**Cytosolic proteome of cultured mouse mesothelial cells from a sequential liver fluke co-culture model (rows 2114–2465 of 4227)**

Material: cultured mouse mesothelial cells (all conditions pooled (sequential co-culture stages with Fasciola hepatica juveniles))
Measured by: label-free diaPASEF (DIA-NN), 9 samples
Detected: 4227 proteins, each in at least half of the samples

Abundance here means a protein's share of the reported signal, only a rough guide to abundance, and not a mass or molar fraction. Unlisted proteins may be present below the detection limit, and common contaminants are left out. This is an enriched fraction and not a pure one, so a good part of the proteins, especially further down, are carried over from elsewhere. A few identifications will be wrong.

Ikbkb: 47 ppm
Ppp4r1: 47 ppm
Thg1l: 47 ppm
Rsf1: 47 ppm
Gipc1: 47 ppm
Pum3: 47 ppm
Snx9: 47 ppm
Clint1: 47 ppm
Matr3: 46 ppm
Exosc8: 46 ppm
Dda1: 46 ppm
H1-5: 46 ppm, detected in 5 of 9
Atg16l1: 46 ppm
Fxr2: 46 ppm
Taf2: 46 ppm
Clasp1: 46 ppm
Brcc3: 46 ppm
Nudt2: 46 ppm
Utrn: 46 ppm
Usp4: 46 ppm
Tprkb: 46 ppm
Mprip: 46 ppm
Raver1: 46 ppm
Sdad1: 46 ppm
Map4k4: 46 ppm
Abr: 45 ppm
Kyat3: 45 ppm
Rccd1: 45 ppm
Tsr1: 45 ppm
Tubgcp3: 45 ppm
Mepce: 45 ppm
Ebna1bp2: 45 ppm
Trir: 45 ppm
Ccdc50: 45 ppm
Ssbp1: 45 ppm
Mocs2: 45 ppm
Chd4: 45 ppm
Cul4a: 45 ppm
Jup: 45 ppm
Rbm28: 45 ppm
Aamdc: 45 ppm
Ercc6l: 45 ppm
Gemin2: 45 ppm
Dcun1d1: 45 ppm
Smap2: 45 ppm
Rxra: 45 ppm, detected in 6 of 9
Nab2: 45 ppm
Churc1: 45 ppm
Tcp11l1: 45 ppm
Ftsj1: 45 ppm
Ciao1: 45 ppm
Niban1: 45 ppm
Gpatch8: 45 ppm
Cryz: 44 ppm
Nup62: 44 ppm
Nup50: 44 ppm
Fcsk: 44 ppm
Uba5: 44 ppm
Exosc1: 44 ppm
Eea1: 44 ppm
Wdr18: 44 ppm
Mdn1: 44 ppm
Xdh: 44 ppm
Arl6ip4: 44 ppm
Eri1: 44 ppm
Xab2: 44 ppm
Phb1: 44 ppm, detected in 8 of 9
Nup214: 44 ppm
Kif2c: 44 ppm
Plekho2: 44 ppm
Rrm2: 44 ppm
Plp2: 44 ppm
Tle3/Tle4: 44 ppm
Elp6: 44 ppm
Smchd1: 44 ppm
Gltp: 44 ppm
Gnl3: 44 ppm
Gnl3l: 44 ppm
Gmpr2: 44 ppm
Vamp3: 44 ppm
Dennd4c: 44 ppm
Mkln1: 44 ppm
Fubp1: 44 ppm
Irak4: 44 ppm, detected in 8 of 9
Polr2d: 44 ppm
Hexim1: 44 ppm
Ddx3y/Ddx3x: 44 ppm
Katna1: 44 ppm
2410002F23Rik: 43 ppm
Gpx4: 43 ppm
Surf6: 43 ppm, detected in 7 of 9
Clp1: 43 ppm
Myl6b: 43 ppm
Lsm14a: 43 ppm
Bud31: 43 ppm
Cert1: 43 ppm
Ccndbp1: 43 ppm
Hook3: 43 ppm
Exoc1: 43 ppm
Map3k4: 43 ppm
Hnrnph3: 43 ppm
Epn1: 43 ppm
Cdk14: 43 ppm
Nadsyn1: 43 ppm
Abraxas2: 43 ppm
Ltv1: 43 ppm
Mapk8ip3: 43 ppm
Tssc4: 43 ppm
Prpf40a: 43 ppm
Nckap1: 43 ppm
Rbm25: 43 ppm
Prkca: 43 ppm
Hpf1: 43 ppm
Osbpl9: 43 ppm
Dock4: 43 ppm
Nsa2: 43 ppm
Sh3pxd2a: 43 ppm
Sf3b5: 43 ppm
Ankrd52: 43 ppm
Cyb5a: 42 ppm
Polr3a: 42 ppm
Leo1: 42 ppm
Dctn6: 42 ppm
Smarcc1: 42 ppm
Pmpca: 42 ppm
Pts: 42 ppm
Steep1: 42 ppm
Hsf1: 42 ppm
Lxn: 42 ppm
Ap3s1: 42 ppm
Rin2: 42 ppm
Fut8: 42 ppm, detected in 8 of 9
Ak6: 42 ppm
Pkn2: 42 ppm
Ppm1b: 42 ppm
Dcaf7: 42 ppm
Plrg1: 42 ppm
Vps36: 42 ppm
Vps4a: 42 ppm
Imp4: 42 ppm
Wdr4: 42 ppm
Nom1: 42 ppm
Ddx10: 42 ppm
Ctdp1: 42 ppm
Ufc1: 42 ppm
Rpf2: 42 ppm
Por: 42 ppm, detected in 8 of 9
Mms19: 42 ppm
Ocrl: 42 ppm
Dhx38: 42 ppm
Hs1bp3: 42 ppm
Srsf11: 42 ppm
Aebp2: 42 ppm
Arl8b: 41 ppm
Sin3a: 41 ppm
Ppan: 41 ppm
Nfkbia: 41 ppm
Rbm7: 41 ppm
Frg1: 41 ppm
Ccz1: 41 ppm
Lrrc40: 41 ppm
Ccnk: 41 ppm
Ccna2: 41 ppm, detected in 8 of 9
Sympk: 41 ppm
Ireb2: 41 ppm
Phkb: 41 ppm
Mast4: 41 ppm
Dlg1: 41 ppm
Tpr: 41 ppm
Polr3c: 41 ppm
Trmt61a: 41 ppm
Tmem263: 41 ppm
Neu2: 41 ppm
Pno1: 41 ppm
Bms1: 41 ppm
Tollip: 41 ppm
Riok1: 41 ppm
Gak: 41 ppm
Ntan1: 41 ppm
Nup155: 41 ppm
Ncdn: 40 ppm
Dhx30: 40 ppm
Utp20: 40 ppm
Stam2: 40 ppm
Arhgap31: 40 ppm
Hdhd2: 40 ppm
Naxd: 40 ppm
Tfip11: 40 ppm
Pea15: 40 ppm, detected in 8 of 9
Pik3c2a: 40 ppm
Fbxo21: 40 ppm
Ube2h: 40 ppm
Vcpip1: 40 ppm
Pop1: 40 ppm
Nub1: 40 ppm
Zfand6: 40 ppm
Arhgef7: 40 ppm
Ankrd28: 40 ppm
Gmppa: 40 ppm
Septin8: 40 ppm
Wbp4: 40 ppm
Pcid2: 40 ppm
Ftsj3: 40 ppm
Ogfr: 40 ppm
Mnat1: 40 ppm
Scfd1: 40 ppm
Mindy3: 40 ppm
Uncharacterized protein C11orf98 homolog (Q9D937): 40 ppm
Gnl2: 40 ppm
Pkn1: 40 ppm
Pola1: 40 ppm
Alcam: 40 ppm
Commd10: 40 ppm
Ctnna1: 40 ppm
Fam50a: 40 ppm
Ikbkg: 39 ppm
Cep55: 39 ppm
Ap1s1: 39 ppm
Camkk2: 39 ppm
Asl: 39 ppm
Galns: 39 ppm, detected in 8 of 9
Phka2: 39 ppm
Pdcd11: 39 ppm
Ift27: 39 ppm
Xrn1: 39 ppm
Arl6: 39 ppm
Usp39: 39 ppm
Epb41: 39 ppm
Pnn: 39 ppm
Agap3: 39 ppm
Polr2i: 39 ppm
Pdcd4: 39 ppm
Arf6: 39 ppm
Rabep2: 39 ppm
Zmiz1: 39 ppm
Tbc1d10a: 39 ppm
Rbm4b: 39 ppm
Slx9: 39 ppm
Klhl22: 39 ppm
Minpp1: 39 ppm
Sap30bp: 39 ppm
Sik3: 39 ppm
Smg8: 39 ppm
Septin5: 38 ppm
Dnmt1: 38 ppm
Trip12: 38 ppm
Atp5f1e: 38 ppm, detected in 8 of 9
Gpx1: 38 ppm
Mcts2/Mcts1: 38 ppm
Vdac1: 38 ppm, detected in 8 of 9
Stam: 38 ppm
Trmt1l: 38 ppm
Ddx18: 38 ppm
Nedd1: 38 ppm
Gnpda2: 38 ppm
Actr10: 38 ppm
IntS13: 38 ppm
Ripor1: 38 ppm
Rpap1: 38 ppm
Lrrc58: 38 ppm
Numb: 38 ppm
Tomm70: 38 ppm
Tbcel: 38 ppm
Gga2: 38 ppm, detected in 8 of 9
Inpp1: 38 ppm
Nusap1: 38 ppm, detected in 8 of 9
Arid1a: 38 ppm
Washc1: 38 ppm
Rrp15: 38 ppm
Dus2: 38 ppm
Zwilch: 38 ppm
Ttn: 37 ppm, detected in 8 of 9
Rbpms: 37 ppm
Ppa2: 37 ppm
Strn4: 37 ppm
Ciao2a: 37 ppm
Prim2: 37 ppm
Rrp1: 37 ppm, detected in 8 of 9
Arfgef1: 37 ppm
Dnajb6: 37 ppm
UPF0235 protein C15orf40 homolog (Q9CRC3): 37 ppm
Esf1: 37 ppm
Xrcc4: 37 ppm
Rps6ka4: 37 ppm
Luc7l: 37 ppm
Gabpa: 37 ppm
Hykk: 37 ppm
Afap1: 37 ppm
Glud1: 37 ppm
Splicing factor C9orf78 homolog (Q3TQI7): 37 ppm
Pelp1: 37 ppm
Sirt5: 37 ppm
Bsg: 37 ppm, detected in 8 of 9
Csnk1d/Csnk1e: 37 ppm
Sec24d: 37 ppm
Wbp11: 37 ppm
Tbc1d22a: 37 ppm
Tns1: 37 ppm
Wdr43: 37 ppm
Irgq: 37 ppm
Unc119b: 37 ppm
Cherp: 37 ppm
Med20: 37 ppm
Zw10: 36 ppm
Ranbp10: 36 ppm
Srsf10: 36 ppm
Pex19: 36 ppm, detected in 8 of 9
Ptgfrn: 36 ppm
Commd7: 36 ppm
Igfbp4: 36 ppm
Gtf2i: 36 ppm
Exosc3: 36 ppm
Atg5: 36 ppm
Rcc1: 36 ppm
Peak1: 36 ppm
Mapkapk2: 36 ppm
Rab5a: 36 ppm
Mb21d2: 36 ppm, detected in 8 of 9
C2cd5: 36 ppm
Idnk: 36 ppm
Abitram: 36 ppm
Reps1: 36 ppm
Ect2: 36 ppm
Ulk3: 36 ppm
Hp1bp3: 36 ppm
Rab23: 36 ppm, detected in 8 of 9
Snrnp27: 36 ppm
Top1: 36 ppm
Rpp38: 36 ppm
Specc1l: 36 ppm
Nup133: 36 ppm
Rhog: 36 ppm
Cuedc2: 35 ppm
Lrrfip2: 35 ppm
Ube2a: 35 ppm
Mlf2: 35 ppm
Fbxw11: 35 ppm
Sh3kbp1: 35 ppm
Pola2: 35 ppm
Rab5b: 35 ppm
Crnkl1: 35 ppm
Smap1: 35 ppm
Upb1: 35 ppm
Hexa: 35 ppm
Rpap3: 35 ppm
Cog7: 35 ppm
Trim33: 35 ppm
Ndc80: 35 ppm
Bdh2: 35 ppm
Fmr1: 35 ppm
Tp53bp1: 35 ppm
Ggct: 35 ppm